Title: Phosphatidylcholine changes in human foreskin fibroblasts 72 hours after cytomegalovirus infection

Human foreskin fibroblasts were grown to confluence and serum-starved. They were then infected with human cytomegalovirus strain TB40/E-GFP at 3 infectious units per cell, or mock-infected in parallel. Phosphatidylcholine (PC) species were measured by reversed-phase LC-MS/MS at 72 hours, when late viral genes are being expressed. PC names give total carbons:double bonds across the two tails, and species with 44 or more carbons carry at least one very long chain fatty acid.

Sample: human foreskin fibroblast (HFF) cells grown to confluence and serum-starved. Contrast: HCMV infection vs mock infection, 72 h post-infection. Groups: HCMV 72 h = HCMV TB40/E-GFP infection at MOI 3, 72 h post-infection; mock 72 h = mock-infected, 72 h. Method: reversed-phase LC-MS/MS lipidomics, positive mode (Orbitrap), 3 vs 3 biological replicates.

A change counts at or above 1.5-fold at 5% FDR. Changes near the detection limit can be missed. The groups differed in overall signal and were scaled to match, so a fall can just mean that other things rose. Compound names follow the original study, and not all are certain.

Of 64 compounds tested, 17 were higher and none lower in “HCMV 72 h” than in “mock 72 h”.

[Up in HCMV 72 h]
PC 48:2: 53-fold; PC 46:1: 31-fold; PC 46:2: 13-fold; PC 48:4: 9.3-fold; PC 44:0: 8.9-fold; PC 48:5: 8.5-fold; PC 50:7: 7.2-fold; PC 48:1: 6.5-fold; PC 44:1: 6.2-fold; PC 42:0: 5.6-fold; PC 46:3: 5-fold; PC 48:6: 4.3-fold; PC 48:7: 3-fold; PC 44:2: 2.8-fold; PC 46:4: 2.7-fold; PC 42:1: 1.8-fold; PC 46:5: 1.7-fold.

All 17 species flagged as changed are higher with infection, and all have 42 to 50 total carbons. PC 48:2 and PC 46:1 rise the most, so the shift falls mainly on PCs with very long tails, most of which must contain very long chain fatty acids.